## DeHydrogenases, Short chain (dhs-11), Caenorhabditis elegans [A0A163UT65]

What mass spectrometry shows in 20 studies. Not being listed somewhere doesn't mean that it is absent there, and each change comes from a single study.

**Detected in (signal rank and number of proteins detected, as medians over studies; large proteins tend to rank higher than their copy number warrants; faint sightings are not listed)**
  whole body | no. 1700 of 5100 (5 studies, 1100 to 2300)
  gonad | no. 1200 of 2500 (1 study)
  whole organism | no. 1700 of 4100 (6 studies, 380 to 2700)
  whole animal | no. 1800 of 4700 (4 studies, 1300 to 2200)
  embryo | no. 1300 of 1900 (1 study)
  young adult | no. 2800 of 5200 (2 studies, 2600 to 3100)

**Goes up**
  cisplatin (300 ug/ml, 6 h) vs untreated, in sek-1 mutants, in 1-day-old adult Caenorhabditis elegans sek-1 mutant worms: 1.3× (n=4)

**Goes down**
  day 15 vs day 1 of adulthood, wild type, in whole adult C. elegans worms: 1.6× (n=4)

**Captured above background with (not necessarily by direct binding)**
  TurboID::NPP-14 pull-down vs TurboID::PIE-1 3'UTR control, in TurboID proximity-labelling pull-downs from adult Caenorhabditis elegans: 3.7× (n=3)